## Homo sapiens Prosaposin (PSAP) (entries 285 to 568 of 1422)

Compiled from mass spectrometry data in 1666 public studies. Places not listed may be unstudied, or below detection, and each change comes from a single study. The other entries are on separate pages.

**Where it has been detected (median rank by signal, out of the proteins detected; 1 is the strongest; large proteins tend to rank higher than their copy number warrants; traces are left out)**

• microglia; #490 of 7200 (1 study)
• A549 cells (Homo sapiens with Influenza A virus); #490 of 7100 (4 studies, 220 to 740)
• jejunal enteroids; #480 of 6700 (1 study)
• SUIT-2 cells; #280 of 2300 (2 studies, 240 to 320)
• MCF10A cells; #390 of 4500 (10 studies, middle half 240 to 1400)
• A549-hACE2 cells (Homo sapiens with Severe acute respiratory syndrome coronavirus 2); #480 of 6700 (1 study)
• pheochromocytoma cells; #350 of 3600 (1 study)
• epidermis of skin equivalent; #360 of 3700 (1 study)
• SH-SY5Y cells; #500 of 7100 (15 studies, middle half 370 to 1700)
• 1BR3-hTERT cells; #510 of 7400 (1 study)
• saliva; #150 of 630 (14 studies, middle half 120 to 180)
• iPSC-derived myoblasts; #450 of 5700 (1 study)
• SW48 cells; #340 of 3400 (1 study)
• exocrine pancreas parenchyma; #460 of 5900 (1 study)
• blastocyst; #450 of 5800 (1 study)
• BT40 cells; #410 of 4600 (1 study)
• medulloblastoma; #540 of 7700 (2 studies, 190 to 890)
• MD55A3 cells; #540 of 7700 (1 study)
• HFFF-TERT fibroblasts; #510 of 6900 (2 studies, 380 to 640)
• A431/CCKBR cells; #360 of 3500 (1 study)
• visceral adipose tissue; #290 of 2300 (3 studies, 130 to 510)
• SW1990 cells; #520 of 7000 (1 study)
• neuroepithelial stem cells; #350 of 3200 (1 study)
• CD34+ hematopoietic stem/progenitor cells; #520 of 7000 (1 study)
• colon mucosa; #380 of 3700 (4 studies, 200 to 2000)
• Huh7 xenograft tumor (Homo sapiens with Mus musculus); #410 of 4400 (1 study)
• pelvis bone marrow; #470 of 5500 (1 study)
• type 1 skeletal muscle fibers; #270 of 1900 (1 study)
• PLB-985 cells; #490 of 5900 (1 study)
• temporal cortex; #440 of 4800 (2 studies, 410 to 470)
• HEK293 Flp-In cells; #580 of 8400 (1 study)
• right atrium; #460 of 5200 (2 studies, 300 to 620)
• rectal cancer; #400 of 4000 (1 study)
• air-liquid interface bronchial epithelial cultures (Homo sapiens with Rhinovirus C); #280 of 1900 (1 study)
• Caki-2 cells; #290 of 2100 (2 studies, 210 to 380)
• astrocytes; #400 of 4000 (3 studies, 400 to 1100)
• 451Lu cells; #400 of 4000 (1 study)
• THP-1 macrophages (Homo sapiens with Vaccinia virus); #550 of 7200 (1 study)
• Hs 578T cells; #490 of 5800 (1 study)
• sonicate fluid; #280 of 1900 (2 studies, 170 to 390)
• olfactory neuroepithelial cells; #350 of 2900 (1 study)
• craniopharyngioma; #390 of 3600 (1 study)
• amniotic fluid cells; #270 of 1800 (3 studies, 180 to 790)
• articular chondrocytes; #410 of 4000 (2 studies, 34 to 790)
• hepatocyte spheroids; #370 of 3200 (3 studies, 150 to 560)
• JeKo-1 cells; #490 of 5500 (1 study)
• glomeruli; #410 of 3800 (2 studies, 160 to 660)
• endometrium; #420 of 4000 (1 study)
• LN-18 cells; #320 of 2300 (1 study)
• lung; #390 of 3400 (9 studies, middle half 110 to 1000)
• adrenal medulla; #330 of 2400 (1 study)
• CCRF-CEM cells; #410 of 3600 (1 study)
• PEER cells; #390 of 3400 (1 study)
• dermis; #270 of 1500 (2 studies, 240 to 290)
• iPSC-derived astrocytes; #560 of 6800 (4 studies, 97 to 1400)
• lung tumor; #470 of 4700 (5 studies, 52 to 1500)
• H441 cells; #590 of 7600 (3 studies, 85 to 900)
• keratinocytes; #440 of 4200 (5 studies, 280 to 1300)
• HPAF-II cells; #360 of 2700 (3 studies, 250 to 520)
• OE33 cells; #470 of 4600 (2 studies, 440 to 500)
• GAMG cells; #580 of 7000 (2 studies, 570 to 590)
• mobilized peripheral blood CD34+ cells; #640 of 8300 (1 study)
• K562 cells; #530 of 5800 (23 studies, middle half 260 to 1400)
• MIA PaCa-2 cells; #500 of 5100 (13 studies, middle half 200 to 1200)
• vertebral bone; #130 of 360 (1 study)
• HK-2 cells (Homo sapiens with Severe acute respiratory syndrome coronavirus 2); #460 of 4300 (1 study)
• umbilical cord blood; #330 of 2200 (1 study)
• UMRC-2 cells; #340 of 2400 (1 study)
• BJ-5ta cells; #560 of 6400 (1 study)
• A549 cells; #560 of 6200 (29 studies, middle half 260 to 1200)
• HPDE cells; #360 of 2500 (1 study)
• induced regulatory T cells; #420 of 3500 (1 study)
• nasal secretions; #270 of 1400 (1 study)
• PL-21 cells; #550 of 5700 (1 study)
• P12-ICHIKAWA cells; #420 of 3300 (1 study)
• iPSC-derived cardiac cells; #600 of 6800 (1 study)
• HEL92.1.7 cells; #550 of 5800 (1 study)
• HEK293A cells; #480 of 4400 (1 study)
• placenta barrier model; #610 of 7000 (1 study)
• liver; #500 of 4800 (18 studies, middle half 430 to 1200)
• HFFF-TERT fibroblasts (Homo sapiens with Vaccinia virus); #610 of 6900 (2 studies, 560 to 650)
• iPSC-derived cardiomyocytes; #570 of 6100 (6 studies, 110 to 3600)
• iPS cells; #420 of 3400 (5 studies, 360 to 2300)
• ME-1 cells; #560 of 5800 (1 study)
• outer annulus fibrosus; #290 of 1500 (1 study)
• Huh7 cells; #610 of 6900 (13 studies, middle half 320 to 1100)
• embryonic stem cells; #630 of 7200 (5 studies, 37 to 1600)
• HT-29 cells; #640 of 7500 (5 studies, 490 to 1400)
• KYSE-270 cells; #680 of 8300 (1 study)
• skin; #370 of 2400 (12 studies, middle half 200 to 740)
• MOLT-4 cells; #560 of 5600 (2 studies, 360 to 750)
• dental pulp stem cells; #500 of 4400 (1 study)
• urinary bladder; #420 of 3100 (2 studies, 290 to 550)
• Hep3B2.1-7 cells; #610 of 6600 (1 study)
• HUVEC; #600 of 6300 (6 studies, 69 to 1400)
• honeycomb cyst airway; #450 of 3500 (1 study)
• dental pulp; #220 of 870 (1 study)
• A431 cells; #680 of 7900 (3 studies, 350 to 1600)
• LM2 cells; #660 of 7400 (1 study)
• inner limiting membrane; #200 of 670 (1 study)
• NT2-D1 cells; #540 of 4800 (1 study)
• triple-negative breast cancer cells; #370 of 2300 (1 study)
• meibomian gland carcinoma cells; #480 of 3800 (1 study)
• ileum; #460 of 3500 (1 study)
• CD34+ bone marrow cells; #500 of 4100 (1 study)
• Purkinje cells; #450 of 3400 (1 study)
• peripheral blood leukocytes; #500 of 4100 (1 study)
• RC-K8 cells; #690 of 7800 (1 study)
• HFFF2 cells (Homo sapiens with Human betaherpesvirus 5); #650 of 6800 (1 study)
• SiHa cells (Homo sapiens with Human papillomavirus type 16); #490 of 3900 (1 study)
• fibroblastic foci; #410 of 2700 (1 study)
• NBL-S cells; #500 of 3900 (1 study)
• iPSC-derived neural stem cells; #310 of 1500 (1 study)
• HCT116 cells; #570 of 5100 (34 studies, middle half 320 to 1300)
• sperm; #460 of 3300 (8 studies, middle half 400 to 690)
• KM12SM cells; #660 of 6700 (1 study)
• inner annulus fibrosus; #250 of 970 (1 study)
• thyroid; #360 of 1900 (3 studies, 160 to 490)
• intermediate monocytes; #520 of 4100 (1 study)
• N/TERT keratinocytes; #550 of 4700 (1 study)
• UT-7 cells; #620 of 5900 (1 study)
• MNT-1 cells; #620 of 5800 (2 studies, 61 to 1200)
• pancreatic neuroendocrine neoplasm; #680 of 7000 (1 study)
• A375 cells; #610 of 5500 (15 studies, middle half 380 to 1500)
• colon; #540 of 4300 (8 studies, middle half 410 to 650)
• skin organoid epidermis; #690 of 7100 (1 study)
• A549 cells (Homo sapiens with Human adenovirus C serotype 5); #620 of 5600 (1 study)
• organotypic epidermis; #680 of 6700 (1 study)
• hair shaft; #170 of 440 (2 studies, 110 to 240)
• iPSC-derived neural stem cells (Homo sapiens with Zika virus); #320 of 1500 (1 study)
• HUVEC-CS cells; #640 of 5900 (1 study)
• exocrine pancreas; #630 of 5800 (2 studies, 400 to 870)
• oral squamous cell carcinoma tissue; #340 of 1700 (1 study)
• skull bone marrow; #550 of 4300 (1 study)
• gingival crevicular fluid; #250 of 880 (1 study)
• type 2 skeletal muscle fibers; #370 of 1900 (1 study)
• MEG-01 cells; #720 of 7300 (2 studies, 430 to 1000)
• WaGa cells (Homo sapiens with Merkel cell polyomavirus); #550 of 4200 (1 study)
• NP/inner annulus fibrosus; #270 of 990 (1 study)
• uterine fluid; #420 of 2400 (1 study)
• metastatic pancreatic ductal adenocarcinoma tumor; #720 of 7000 (1 study)
• HSB-2 cells; #500 of 3300 (1 study)
• 3D bone model; #500 of 3300 (1 study)
• Huh7 cells (Homo sapiens with Severe acute respiratory syndrome coronavirus 2); #660 of 5900 (2 studies, 360 to 970)
• liver metastasis; #730 of 7000 (1 study)
• thymus; #480 of 3100 (1 study)
• CD4+CCR6+ T cells; #620 of 5000 (1 study)
• hepatocytes; #520 of 3500 (7 studies, 310 to 1500)
• motor cortex; #490 of 3000 (1 study)
• LOUCY cells; #530 of 3600 (1 study)
• retina; #570 of 4100 (2 studies, 160 to 980)
• cortical organoids; #570 of 4100 (4 studies, 66 to 1300)
• MOLT-16 cells; #520 of 3400 (1 study)
• colon submucosa/wall; #490 of 3000 (1 study)
• LM3 cells; #650 of 5300 (1 study)
• dermal fibroblasts; #650 of 5300 (10 studies, middle half 260 to 1500)
• HFF-1 cells; #610 of 4700 (4 studies, 270 to 1800)
• lymphoma cell lines; #850 of 9100 (1 study)
• HK-2 cells; #610 of 4600 (2 studies, 230 to 990)
• H9 embryonic stem cells; #600 of 4600 (1 study)
• feces (microbial community with Homo sapiens); #490 of 3000 (1 study)
• HT-1080 cells; #730 of 6600 (4 studies, 220 to 1500)
• anus; #460 of 2600 (1 study)
• MDA-MB-468 cells; #710 of 6200 (4 studies, 180 to 3500)
• RS4;11 cells; #690 of 5800 (1 study)
• bronchial epithelial cells; #610 of 4600 (2 studies, 460 to 770)
• cancer cell lines; #760 of 6900 (2 studies, 670 to 840)
• activated CD4+ T cells; #530 of 3400 (1 study)
• NB1 cells; #830 of 8300 (2 studies, 100 to 1600)
• RPE1 cells; #500 of 3000 (5 studies, 89 to 900)
• U2OS cells; #660 of 5200 (18 studies, middle half 360 to 1400)
• pancreatic ductal adenocarcinoma xenograft (Homo sapiens with Mus musculus); #490 of 2800 (1 study)
• BT12 cells; #450 of 2400 (1 study)
• SIG-M5 cells; #700 of 5800 (1 study)
• KBM-7 cells; #800 of 7500 (1 study)
• nucleus pulposus; #270 of 830 (1 study)
• pancreatic tumor epithelium; #520 of 3200 (1 study)
• EOL-1 cells; #720 of 5900 (1 study)
• WM239A cells; #790 of 7200 (1 study)
• A549 cells (Homo sapiens with Severe acute respiratory syndrome coronavirus 2); #640 of 4500 (3 studies, 630 to 1300)
• PeTa cells; #570 of 3700 (1 study)
• fibroblasts (Homo sapiens with human cytomegalovirus); #770 of 6600 (1 study)
• myoblasts; #550 of 3400 (1 study)
• SK-N-BE(2) cells (Homo sapiens with Human alphaherpesvirus 3); #710 of 5600 (1 study)
• HepG2 cells; #730 of 5800 (21 studies, middle half 520 to 2100)
• SKM-1 cells; #740 of 6000 (1 study)
• epithelium overlying fibroblastic foci; #480 of 2500 (1 study)
• SD-1 cells; #720 of 5700 (1 study)
• testis; #600 of 3900 (2 studies, 240 to 960)
• endometrial organoids; #310 of 1100 (1 study)
• Merkel cell carcinoma xenograft tumor (Homo sapiens with Mus musculus); #1000 of 11000 (1 study)
• ML-2 cells; #740 of 5800 (1 study)
• MAST109 cells; #910 of 8700 (1 study)
• blood platelets; #490 of 2600 (4 studies, 370 to 860)
• QH cells; #580 of 3500 (1 study)
• hepatocyte-like cells; #560 of 3300 (1 study)
• MCF7 cells; #630 of 4200 (35 studies, middle half 310 to 1200)
• skin fibroblasts; #630 of 4100 (8 studies, middle half 310 to 1200)
• MM.1S cells; #740 of 5600 (8 studies, middle half 320 to 2100)
• HCT-15 cells; #750 of 5900 (2 studies, 33 to 1500)
• breast; #640 of 4200 (4 studies, 300 to 820)
• monocytes; #540 of 3000 (3 studies, 100 to 2000)
• jejunal mucosa; #790 of 6400 (1 study)
• tubulointerstitium; #350 of 1300 (1 study)
• stratum corneum; #420 of 1800 (2 studies, 77 to 770)
• SK-HEP-1 cells; #600 of 3600 (1 study)
• cancer-associated fibroblasts; #810 of 6700 (2 studies, 670 to 950)
• lung microvascular endothelial cells; #670 of 4600 (1 study)
• HBLAK cells; #490 of 2400 (1 study)
• brain microvascular endothelial cells; #700 of 4900 (5 studies, 540 to 2100)
• right atrial appendage; #630 of 3900 (1 study)
• IMR-32 cells; #570 of 3200 (1 study)
• colorectal cancer organoids; #690 of 4600 (4 studies, 430 to 1500)
• medulloblastoma tumor; #920 of 8300 (1 study)
• LUHMES cells; #700 of 4700 (2 studies, 600 to 790)
• SEM cells; #920 of 8100 (1 study)
• HaCaT cells; #580 of 3200 (8 studies, middle half 360 to 800)
• HL-60 cells; #710 of 4800 (4 studies, 330 to 3000)
• Caco-2 cells; #700 of 4500 (7 studies, 73 to 1800)
• 143B cells; #700 of 4500 (1 study)
• Hs68 cells; #350 of 1200 (1 study)
• 22Rv1 cells; #740 of 5100 (7 studies, 490 to 2400)
• SK-N-BE(2)-C cells; #710 of 4700 (1 study)
• pericytes (Homo sapiens with Severe acute respiratory syndrome coronavirus 2); #850 of 6500 (1 study)
• cardiac organoids; #740 of 5000 (2 studies, 300 to 1200)
• U1 cells (Homo sapiens with Human immunodeficiency virus 1); #850 of 6400 (1 study)
• esophagus; #670 of 4000 (4 studies, 380 to 900)
• proximal colon; #420 of 1600 (1 study)
• meninges; #560 of 2800 (2 studies, 190 to 940)
• Huh7 cells (Homo sapiens with Dengue virus); #460 of 1800 (1 study)
• patient-derived tumoroids; #880 of 6600 (1 study)
• OV231 cells; #910 of 7200 (1 study)
• seminal vesicle; #460 of 1800 (1 study)
• KM12C cells; #890 of 6800 (1 study)
• Mono-Mac-6 cells; #840 of 6000 (1 study)
• BLM cells; #950 of 7700 (1 study)
• CHLA-266 cells; #570 of 2700 (1 study)
• glomerulus; #470 of 1800 (4 studies, 370 to 1400)
• myoblasts (Homo sapiens with Zika virus); #630 of 3300 (1 study)
• HPNE cells; #770 of 4900 (1 study)
• SK-MEL-239 cells; #750 of 4700 (1 study)
• 1321N1 cells; #1100 of 11000 (1 study)
• NCI-H2030 cells; #880 of 6500 (2 studies, 660 to 1100)
• bronchoalveolar lavage fluid; #410 of 1400 (4 studies, 96 to 560)
• H226 cells; #620 of 3100 (1 study)
• stem cell-derived cardiomyocyte aggregates; #690 of 4000 (1 study)
• A549-ACE2 cells; #830 of 5700 (3 studies, 750 to 2700)
• U937 cells; #810 of 5400 (6 studies, 470 to 1400)
• epithelial cells; #590 of 2900 (1 study)
• NCM460 cells; #400 of 1300 (1 study)
• mammary xenograft tumor (Homo sapiens with Mus musculus); #1000 of 8100 (1 study)
• MRC-5 cells; #540 of 2400 (2 studies, 160 to 930)
• MSTO-211H spheroids; #210 of 360 (1 study)
• OCI-AML3 cells; #800 of 5200 (2 studies, 500 to 1100)
• cultured adipocytes; #860 of 6000 (1 study)
• cerebellum; #680 of 3700 (5 studies, 120 to 1800)
• white blood cells; #510 of 2100 (2 studies, 340 to 690)
• SK-MEL-147 cells; #1000 of 8000 (1 study)
• glioblastoma stem cells; #610 of 2900 (2 studies, 330 to 890)
• K029A cells; #920 of 6600 (1 study)
• muscle-tendon tissue; #620 of 3000 (1 study)
• PC-3 cells; #860 of 5800 (10 studies, middle half 580 to 1400)
• distal colon; #450 of 1600 (1 study)
• trophoblast stem cells; #820 of 5200 (2 studies, 320 to 1300)
• MDA-MB-231 cells; #730 of 4100 (39 studies, middle half 390 to 1300)
• OCI-AML5 cells; #880 of 5900 (1 study)
• pericytes (Homo sapiens with Human immunodeficiency virus 1 with Severe acute respiratory syndrome coronavirus 2); #920 of 6500 (1 study)
• kidney cortex; #790 of 4600 (2 studies, 600 to 980)
• colon goblet cells; #950 of 6800 (1 study)
• kidney; #610 of 2700 (8 studies, middle half 340 to 930)
• Jurkat cells; #920 of 6200 (17 studies, middle half 290 to 1300)
• HaCaT cells (Homo sapiens with Human alphaherpesvirus 1); #890 of 5800 (1 study)
• Ramos cells; #970 of 6600 (3 studies, 780 to 3000)
• HEK293 cells; #920 of 6000 (46 studies, middle half 440 to 1500)
• SaOS-2 cells; #880 of 5400 (2 studies, 700 to 1100)
• gastric tumor tissue; #460 of 1500 (1 study)
• iPSC-derived skeletal muscle cells; #410 of 1200 (1 study)
• A549-ACE2 cells (Homo sapiens with Severe acute respiratory syndrome-related coronavirus); #910 of 5700 (1 study)
• NCI-H1650 cells; #700 of 3300 (1 study)
• colorectal adenoma; #870 of 5200 (2 studies, 310 to 1400)
• substantia nigra; #840 of 4800 (3 studies, 400 to 1800)
• MFM223 and MDA-MB-231 cells; #1000 of 6900 (1 study)
• jejunal enterocytes; #950 of 6200 (1 study)
• patient-derived glioblastoma cells; #780 of 4100 (1 study)